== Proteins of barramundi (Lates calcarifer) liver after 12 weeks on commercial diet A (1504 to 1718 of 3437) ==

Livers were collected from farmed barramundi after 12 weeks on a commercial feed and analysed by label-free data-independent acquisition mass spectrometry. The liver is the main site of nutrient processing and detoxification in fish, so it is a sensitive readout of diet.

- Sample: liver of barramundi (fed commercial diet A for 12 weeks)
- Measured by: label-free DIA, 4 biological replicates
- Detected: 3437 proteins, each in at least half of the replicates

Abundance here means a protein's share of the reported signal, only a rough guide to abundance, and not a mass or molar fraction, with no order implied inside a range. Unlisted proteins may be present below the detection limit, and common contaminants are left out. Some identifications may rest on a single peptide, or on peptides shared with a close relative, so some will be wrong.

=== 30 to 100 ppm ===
- A0A4W6BQQ0 – D-dopachrome decarboxylase (EC 4.1.1.84)
- A0A4W6BS73 – AIG1-type G domain-containing protein
- A0A4W6BT69 – Uncharacterized protein
- A0A4W6BW06 – Cystatin C (amyloid angiopathy and cerebral hemorrhage)
- A0A4W6BY79 – Eukaryotic translation initiation factor 5B (EC 3.6.5.3) (Translation initiation factor IF-2)
- A0A4W6CP57 – Fibrinogen alpha chain
- A0A4W6CQF7 – SET nuclear proto-oncogene a
- A0A4W6CS65 – von Willebrand factor A domain containing 5A
- A0A4W6CTI5 – Signal transducer and activator of transcription
- A0A4W6CXZ3 – Ig-like domain-containing protein
- A0A4W6CZJ7 – Probable cysteine--tRNA ligase, mitochondrial (EC 6.1.1.16) (Cysteinyl-tRNA synthetase)
- A0A4W6D3U8 – Cytochrome P450, family 2, subfamily P, polypeptide 6
- A0A4W6D443 – Ig-like domain-containing protein
- A0A4W6D9Q2 – V-rel avian reticuloendotheliosis viral oncogene homolog A
- A0A4W6DM09 – Dehydrogenase/reductase SDR family member 11
- A0A4W6DPC9 – Leucine-rich pentatricopeptide repeat containing
- A0A4W6DT58 – Clathrin/coatomer adaptor adaptin-like N-terminal domain-containing protein
- A0A4W6DV11 – Complement component c3a, duplicate 5
- A0A4W6E1L4 – Ig-like domain-containing protein
- A0A4W6E5S2 – AIG1-type G domain-containing protein
- A0A4W6E6D7 – C2 domain-containing protein
- A0A4W6E719 – AIG1-type G domain-containing protein
- A0A4W6EFY1 – Metalloendopeptidase (EC 3.4.24.-)
- A0A4W6EZF4 – Mono-ADP ribosylhydrolase 1
- A0A4W6F4G1 – Nucleophosmin 1a
- A0A4W6F549 – Small ribosomal subunit protein uS14 (40S ribosomal protein S29)
- A0A4W6FAJ3 – Serine/threonine-protein phosphatase 2A 55 kDa regulatory subunit B
- A0A4W6FC05 – Inter-alpha-trypsin inhibitor heavy chain H3
- A0A4W6FPT4 – Aldehyde dehydrogenase 9 family, member A1b
- A0A4W6FTY1 – Paralemmin 3
- A0A4W6FWZ5 – DnaJ homolog subfamily C member 3
- A0A4W6FZW5 – Septin
- A0A4W6G9I3 – Cytochrome P450 2K1-like
- A0A4W6GAS9 – Uncharacterized protein
- ACAT1 – acetyl-CoA C-acetyltransferase (EC 2.3.1.9) [A0A4W6E3K2]
- acsl2 – Long-chain-fatty-acid--CoA ligase (EC 6.2.1.3) [A0A4W6G7W2]
- ACTN1 – Actinin, alpha 1 (Alpha-actinin-1 isoform X2) [A0A4W6FI22]
- adpgk2 – ADP-dependent glucokinase 2 [A0A4W6G043]
- ANKFY1 – Ankyrin repeat and FYVE domain containing 1 (Rabankyrin-5) [A0A4W6EBI6]
- APOH – Beta-2-glycoprotein 1 (Apolipoprotein H) (Beta-2-glycoprotein I) [A0A4W6FSV5]
- APPL1 – Adaptor protein, phosphotyrosine interaction, PH domain and leucine zipper containing 1 [A0A4W6FV04]
- ARF6 – ADP-ribosylation factor 6b [A0A4W6DNJ2]
- ARHGAP35 – Rho GTPase-activating protein 35 [A0A4W6EQC6]
- ARSA – Arylsulfatase A [A0A4W6DMZ3]
- ASL – Argininosuccinate lyase (EC 4.3.2.1) (Arginosuccinase) [A0A4W6F2L7]
- ASPA – Aspartoacylase (EC 3.5.1.15) (Aminoacylase-2) [A0A4W6EXY7]
- ATP6V1D – V-type proton ATPase subunit D (V-type proton ATPase subunit d) (Vacuolar proton pump subunit D) [A0A4W6EHT9]
- atp6v1e1b – ATPase H+ transporting V1 subunit E1b (V-type proton ATPase subunit E 1) [A0A4W6FEC4]
- bhmt – Betaine--homocysteine S-methyltransferase 1 (Betaine-homocysteine methyltransferase) [A0A4W6CX23]
- BTF3L4 – Transcription factor BTF3 [A0A4W6DHM8]
- BZW1 – Basic leucine zipper and W2 domains 1a [A0A4W6ETF0]
- CBX3 – Chromobox homolog 3a (HP1 gamma homolog, Drosophila) (Chromobox protein homolog 3a isoform X2) [A0A4W6EA65]
- CHP1 – Calcineurin B homologous protein 1 (Calcineurin-like EF-hand protein 1) [A0A4W6FEK2]
- COPS3 – COP9 signalosome complex subunit 3 [A0A4W6CVI2]
- COQ7 – 5-demethoxyubiquinone hydroxylase, mitochondrial (DMQ hydroxylase) (EC 1.14.99.60) (Timing protein clk-1 homolog) (Ubiquinone biosynthesis monooxygenase COQ7) [A0A4W6BXL0]
- COX4I1 – Cytochrome c oxidase subunit 4 [A0A4W6C2C0]
- CPNE8 – Copine 8 [A0A4W6E3S3]
- CPZ – Carboxypeptidase Z [A0A4W6CTI9]
- CSK – Tyrosine-protein kinase (EC 2.7.10.2) [A0A4W6G579]
- CTNNB1 – Catenin (cadherin-associated protein), beta 1 [A0A4W6ECX1]
- CTRL – chymotrypsin (EC 3.4.21.1) [A0A4W6CY37]
- CXADR – CXADR Ig-like cell adhesion molecule (Coxsackievirus and adenovirus receptor homolog) [A0A4W6E8M5]
- CYB5R3 – NADH-cytochrome b5 reductase (EC 1.6.2.2) [A0A4W6C7X5]
- DCTN1 – Dynactin subunit 1 [A0A4W6EH97]
- DDB1 – DNA damage-binding protein 1 (Damage-specific DNA-binding protein 1) [A0A4W6EN07]
- DDX23 – Probable ATP-dependent RNA helicase DDX23 (EC 3.6.4.13) (DEAD box protein 23) [A0A4W6EVG6]
- ddx61 – RNA helicase [A0A4W6BPU0]
- DKC1 – H/ACA ribonucleoprotein complex subunit DKC1 (Dyskerin) [A0A4W6FAC7]
- DPM1 – Dolichol-phosphate mannosyltransferase subunit 1 [A0A4W6G2H6]
- DPP7 – Dipeptidyl peptidase 2 (EC 3.4.14.2) (Dipeptidyl aminopeptidase II) (Dipeptidyl peptidase 7) (Dipeptidyl peptidase II) (Quiescent cell proline dipeptidase) [A0A4W6FPT0]
- DPP9 – dipeptidyl-peptidase IV (EC 3.4.14.5) [A0A4W6D7X5]
- DRG1 – Developmentally-regulated GTP-binding protein 1 (Translation factor GTPase DRG1) [A0A4W6C0T7]
- DYNC1LI2 – Dynein light intermediate chain [A0A4W6CC91]
- DYNLRB1 – Dynein light chain roadblock [A0A4W6C2J6]
- ECHDC2 – Enoyl CoA hydratase domain containing 2 [A0A4W6D0M8]
- EEF1D – Eukaryotic translation elongation factor 1 delta b (guanine nucleotide exchange protein) [A0A4W6FAZ1]
- EHD2 – EH domain containing 2 (EH domain-containing protein 2b isoform X2) [A0A4W6CJF4]
- EIF1 – Eukaryotic translation initiation factor 1 [A0A4W6DF92]
- EIF4A3 – RNA helicase (EC 3.6.4.13) [A0A4W6DI67]
- EIF4E3 – Eukaryotic translation initiation factor 4E family member 3 (Eukaryotic translation initiation factor 4E type 3) [A0A4W6DDQ4]
- ENTPD3 – Ectonucleoside triphosphate diphosphohydrolase 3 [A0A4W6EJT9]
- ERGIC1 – Endoplasmic reticulum-Golgi intermediate compartment protein [A0A4W6DFV1]
- ESYT1 – Extended synaptotagmin 1 [A0A4W6FFQ7]
- F13A1 – protein-glutamine gamma-glutamyltransferase (EC 2.3.2.13) [A0A4W6D8A9]
- FADS2 – acyl-CoA (8-3)-desaturase (EC 1.14.19.44) [A0A4W6DYB4]
- FAF1 – FAS-associated factor 1 (Fas (TNFRSF6) associated factor 1) [A0A4W6G2U8]
- FAM114A1 – Family with sequence similarity 114 member A1 [A0A4W6BM63]
- FLII – Protein flightless-1 homolog [A0A4W6CGH6]
- GALT – Galactose-1-phosphate uridylyltransferase (EC 2.7.7.12) [A0A4W6C369]
- GART – Trifunctional purine biosynthetic protein adenosine-3 [A0A4W6DIG1]
- GFPT2 – glutamine--fructose-6-phosphate transaminase (isomerizing) (EC 2.6.1.16) [A0A4W6C6L1]
- gja13.1 – Gap junction protein [A0A4W6ET14]
- GLOD4 – Glyoxalase domain-containing protein 4 [A0A4W6DKL6]
- GMPS – GMP synthase (glutamine-hydrolyzing) (EC 6.3.5.2) (Glutamine amidotransferase) [A0A4W6CQ52]
- GNPNAT1 – Glucosamine 6-phosphate N-acetyltransferase (EC 2.3.1.4) [A0A4W6FUH0]
- gnsb – N-acetylglucosamine-6-sulfatase (EC 3.1.6.14) (Glucosamine-6-sulfatase) [A0A4W6EPN8]
- GPAM – Glycerol-3-phosphate acyltransferase 1, mitochondrial (EC 2.3.1.15) [A0A4W6BRN3]
- HACL1 – 2-hydroxyacyl-CoA lyase (EC 4.1.2.63) [A0A4W6DHX5]
- hmgb1b – High mobility group box 1b (High mobility group protein B1b) [A0A4W6DW79]
- HRAS – GTPase KRas [A0A4W6ESU1]
- HSPA13 – Heat shock 70 kDa protein 13 (Stress-70 protein chaperone microsome-associated 60 kDa protein) [A0A4W6CTF4]
- HYKK – Hydroxylysine kinase (EC 2.7.1.81) [A0A4W6D8Z1]
- ILVBL – 2-hydroxyacyl-CoA lyase 2 (Acetolactate synthase-like protein) (IlvB-like protein) [A0A4W6CV24]
- IPO4 – Importin-4 [A0A4W6G0J0]
- KHSRP – KH-type splicing regulatory protein [A0A4W6CID0]
- KPNA1 – Importin subunit alpha [A0A4W6DJC0]
- KYNU – Kynureninase (EC 3.7.1.3) (L-kynurenine hydrolase) [A0A4W6ETL4]
- LBR – Delta(14)-sterol reductase LBR [A0A4W6DNX8]
- lgals2b – Galectin [A0A4W6CU44]
- LOC108873885 – Glucosamine-6-phosphate isomerase (EC 3.5.99.6) (Glucosamine-6-phosphate isomerase) [A0A4W6DN44]
- LOC108877880 – Rho-related GTP-binding protein RhoA-C [A0A4W6ER71]
- LOC108877940 – unspecific monooxygenase (EC 1.14.14.1) [A0A4W6F3W3]
- LOC108878468 – Cytotoxic granule associated RNA binding protein TIA1 (RNA-binding protein TIA-1) (T-cell-restricted intracellular antigen-1) [A0A4W6E3E3]
- LOC108880516 – EMILIN-1 isoform X1 [A0A4W6CWU4]
- LOC108880662 – Complement component 1, r subcomponent [A0A4W6CUY2]
- LOC108884332 – Acyl-CoA thioesterase 21 [A0A4W6BXC9]
- LOC108884343 – Rho GTPase activating protein 12a [A0A4W6CMA6]
- LOC108887838 – Small ribosomal subunit protein eS17 [A0A4W6ES18]
- LOC108892235 – Secreted protein C [A0A4W6FRL8]
- LOC108893023 – Epithelial cell adhesion molecule (Tumor-associated calcium signal transducer 2 isoform X1) [A0A4W6FYY3]
- LOC108895847 – Alpha-1-antitrypsin homolog [A0A4W6CCH8]
- LOC108898993 – E2 ubiquitin-conjugating enzyme (EC 2.3.2.23) [A0A4W6E2Z9]
- LOC108901470 – Cytochrome c oxidase subunit 6C (Cytochrome c oxidase polypeptide VIc) [A0A4W6BN97]
- LOC108901880 – Ladderlectin isoform X1 (Ladderlectin isoform X2) (Ladderlectin isoform X3) [A0A4W6BKU0]
- LOC108901962 – Septin-7 [A0A4W6CZW0]
- MAN1A1 – alpha-1,2-Mannosidase (EC 3.2.1.-) [A0A4W6ET65]
- MBNL1 – Muscleblind-like splicing regulator 1 [A0A4W6E4J0]
- MED16 – Mediator of RNA polymerase II transcription subunit 16 (Mediator complex subunit 16) [A0A4W6FVR8]
- MLYCD – Malonyl-CoA decarboxylase, mitochondrial (EC 4.1.1.9) [A0A4W6DBF5]
- mmp30 – Matrix metallopeptidase 30 [A0A4W6E222]
- MOSPD2 – Motile sperm domain containing 2 [A0A4W6CGM4]
- MYDGF – Myeloid-derived growth factor [A0A4W6FTF8]
- NAAA – N-acylethanolamine-hydrolyzing acid amidase (EC 3.5.1.23) (EC 3.5.1.60) (Acylsphingosine deacylase NAAA) [A0A4W6EL77]
- NAGA – Alpha-galactosidase (EC 3.2.1.-) [A0A4W6EHA2]
- NAPG – Gamma-soluble NSF attachment protein (N-ethylmaleimide-sensitive factor attachment protein gamma) [A0A4W6FQV8]
- NDUFB3 – NADH dehydrogenase [ubiquinone] 1 beta subcomplex subunit 3 (Complex I-B12) (NADH-ubiquinone oxidoreductase B12 subunit) [A0A4W6C589]
- ndufc2 – NADH dehydrogenase [ubiquinone] 1 subunit C2 [A0A4W6C4A0]
- NDUFS5 – NADH dehydrogenase [ubiquinone] iron-sulfur protein 5 (Complex I-15 kDa) (NADH-ubiquinone oxidoreductase 15 kDa subunit) [A0A4W6FB21]
- NECAP2 – Adaptin ear-binding coat-associated protein 2 (NECAP endocytosis associated 2) [A0A4W6ERX8]
- NHERF1 – Na(+)/H(+) exchange regulatory cofactor NHE-RF [A0A4W6EQT5]
- NUBP2 – Nucleotide binding protein 2 (MinD homolog, E. coli) [A0A4W6BIS0]
- OPLAH – 5-oxoprolinase, ATP-hydrolysing [A0A4W6FAR8]
- OSTC – Oligosaccharyltransferase complex subunit [A0A4W6ECD3]
- PAFAH1B3 – Platelet-activating factor acetylhydrolase IB subunit alpha1 (EC 3.1.1.47) (PAF acetylhydrolase 29 kDa subunit) (PAF-AH subunit gamma) [A0A4W6BIK6]
- pdlim5b – PDZ and LIM domain protein 5b isoform X1 [A0A4W6D1T5]
- PFAS – Phosphoribosylformylglycinamidine synthase (EC 6.3.5.3) (Formylglycinamide ribonucleotide amidotransferase) (Formylglycinamide ribotide amidotransferase) [A0A4W6D2F1]
- PFDN5 – Prefoldin subunit 5 [A0A4W6EE61]
- PGP – Glycerol-3-phosphate phosphatase (EC 3.1.3.21) (EC 3.1.3.48) (Aspartate-based ubiquitous Mg(2+)-dependent phosphatase) (Phosphoglycolate phosphatase) [A0A4W6GAT0]
- PGPEP1 – Pyroglutamyl-peptidase I (EC 3.4.19.3) [A0A4W6F516]
- PHPT1 – 14 kDa phosphohistidine phosphatase (EC 3.9.1.3) (Phosphohistidine phosphatase 1) (Protein histidine phosphatase) [A0A4W6FD03]
- PNLIPRP2 – Triacylglycerol lipase (EC 3.1.1.3) (Pancreatic lipase) [A0A4W6EAN7]
- PPP3CA – Serine/threonine-protein phosphatase (EC 3.1.3.16) [A0A4W6EI20]
- PRDX5 – Peroxiredoxin-5 (EC 1.11.1.24) [A0A4W6F0X1]
- PREP – Prolyl endopeptidase (EC 3.4.21.-) [A0A4W6EKM2]
- PRKAG1 – 5'-AMP-activated protein kinase subunit gamma-1 [A0A4W6EHQ5]
- PSMB2 – Proteasome subunit beta [A0A4W6F912]
- PSMC4 – 26S proteasome regulatory subunit 6B (26S proteasome AAA-ATPase subunit RPT3) (Proteasome 26S subunit ATPase 4) [A0A4W6BX63]
- PSMD4 – 26S proteasome non-ATPase regulatory subunit 4 (26S proteasome regulatory subunit RPN10) [A0A4W6E325]
- psmg1 – Proteasome assembly chaperone 1 [A0A4W6DG71]
- PTGR2 – Prostaglandin reductase 2 (EC 1.3.1.48) (15-oxoprostaglandin 13-reductase) [A0A4W6C191]
- PTPA – Serine/threonine-protein phosphatase 2A activator (EC 5.2.1.8) (Phosphotyrosyl phosphatase activator) [A0A4W6F625]
- PUDP – Pseudouridine-5'-phosphatase [A0A4W6EE37]
- PUF60 – Poly-U binding splicing factor b [A0A4W6DT73]
- RAB18 – small monomeric GTPase (EC 3.6.5.2) [A0A4W6C2P1]
- RAB21 – Ras-related protein Rab-21 [A0A4W6D0U5]
- rac2 – Rac family small GTPase 2 (Ras-related C3 botulinum toxin substrate 2) [A0A4W6CW13]
- RBM8A – RNA-binding protein 8A [A0A4W6BSW2]
- rcn3 – Reticulocalbin 3, EF-hand calcium binding domain (Reticulocalbin-3 isoform X1) [A0A4W6E187]
- rps27l – 40S ribosomal protein S27 [A0A4W6DDF9]
- SARM1 – NAD(+) hydrolase SARM1 [A0A4W6DNN2]
- SCFD1 – Sec1 family domain-containing protein 1 (Syntaxin-binding protein 1-like 2) [A0A4W6DIP0]
- scp2b – Sterol carrier protein 2b [A0A4W6CTG2]
- SCPEP1 – Carboxypeptidase (EC 3.4.16.-) [A0A4W6CTH8]
- sdsl – L-serine ammonia-lyase (EC 4.3.1.17) (L-serine deaminase) (L-threonine dehydratase) [A0A4W6DHN8]
- sec14l7 – SEC14-like lipid binding 7 [A0A4W6DJJ3]
- SEC24A – SEC24 homolog A, COPII coat complex component [A0A4W6DT25]
- SEC62 – Translocation protein SEC62 [A0A4W6E5X7]
- SEC63 – SEC63 homolog, protein translocation regulator [A0A4W6EAI5]
- SEPTIN2 – Septin [A0A4W6FJ83]
- serpina10b – Serpin peptidase inhibitor, clade A (alpha-1 antiproteinase, antitrypsin), member 10b [A0A4W6F8R0]
- SET – SET nuclear proto-oncogene b [A0A4W6DQQ0]
- SGTA – Small glutamine-rich tetratricopeptide repeat-containing protein alpha (Alpha-SGT) [A0A4W6BQA9]
- SH3GLB1 – Endophilin-B1 (SH3 domain-containing GRB2-like protein B1) [A0A4W6C850]
- si:ch211-105c13.3 – Protein S100-A1 [A0A4W6FVK6]
- slc25a22a – Mitochondrial glutamate carrier 1 (Glutamate/H(+) symporter 1) (Solute carrier family 25 member 22) [A0A4W6DW25]
- SLC33A1 – Acetyl-coenzyme A transporter 1 (Solute carrier family 33 member 1) [A0A4W6CQC1]
- SMAD2 – Mothers against decapentaplegic homolog (MAD homolog) (Mothers against DPP homolog) (SMAD family member) [A0A4W6E6Q5]
- SNRNP200 – Activating signal cointegrator 1 complex subunit 3 [A0A4W6G062]
- SNRNP70 – U1 small nuclear ribonucleoprotein 70 kDa [A0A4W6E0D9]
- SNX9 – Sorting nexin [A0A4W6D3U1]
- srsf5a – Serine/arginine-rich splicing factor 5 (Delayed-early protein HRS) (Pre-mRNA-splicing factor SRP40) (Splicing factor, arginine/serine-rich 5) [A0A4W6FHM8]
- srsf9 – Serine/arginine-rich splicing factor 9 (Splicing factor, arginine/serine-rich 9) [A0A4W6CT22]
- ST13 – Hsc70-interacting protein (ST13 Hsp70 interacting protein) [A0A4W6DDV4]
- STAT3 – Signal transducer and activator of transcription [A0A4W6CSA4]
- STOML2 – Stomatin (EPB72)-like 2 [A0A4W6BW29]
- STX12 – Syntaxin-12 [A0A4W6CTE0]
- STXBP3 – Syntaxin-binding protein 3 [A0A4W6F8D1]
- SUCLA2 – Succinate--CoA ligase [A0A4W6DE91]
- TAX1BP3 – Tax1-binding protein 3 (Tax interaction protein 1) [A0A4W6G591]
- THNSL2 – Threonine synthase-like 2 [A0A4W6DIH8]
- TM9SF3 – Transmembrane 9 superfamily member [A0A4W6D146]
- TRMT112 – Multifunctional methyltransferase subunit TRM112-like protein (tRNA methyltransferase 112 homolog) [A0A4W6EY04]
- TSFM – Elongation factor Ts, mitochondrial (EF-Ts) (EF-TsMt) [A0A4W6EJ95]
- ube2m – NEDD8-conjugating enzyme UBC12 (EC 2.3.2.34) (NEDD8 carrier protein) (NEDD8-conjugating enzyme Ubc12) (Ubiquitin-conjugating enzyme E2 M) [A0A4W6FBE1]
- UBXN1 – UBX domain protein 1 [A0A4W6F4R9]
- UCP1 – Dicarboxylate carrier UCP2 (Mitochondrial uncoupling protein 2) (Solute carrier family 25 member 8) [A0A4W6BQR5]
- UGGT1 – UDP-glucose ceramide glucosyltransferase-like 1 [A0A4W6E890]
- USO1 – General vesicular transport factor p115 (Protein USO1 homolog) (Transcytosis-associated protein) (Vesicle-docking protein) [A0A4W6BSD3]
- VAPB – VAMP associated protein B and C (Vesicle-associated membrane protein-associated protein B/C isoform X1) [A0A4W6BLV9]
- VPS4B – vesicle-fusing ATPase (EC 3.6.4.6) [A0A4W6DDR8]
- WDR44 – WD repeat-containing protein 44 [A0A4W6CEW8]
- XDH – Xanthine dehydrogenase/oxidase (EC 1.17.1.4) (EC 1.17.3.2) [A0A4W6FUE5]
- YWHAG – 14-3-3 protein gamma-B (3-monooxygenase/tryptophan 5-monooxygenase activation protein, gamma polypeptide 2) [A0A4W6DNV2]
- zgc:154075 – Oxidoreductase YteT (Zgc:154075) [A0A4W6G8N5]
- zgc:162297 – Uncharacterized protein F13E9.13, mitochondrial [A0A4W6D6N9]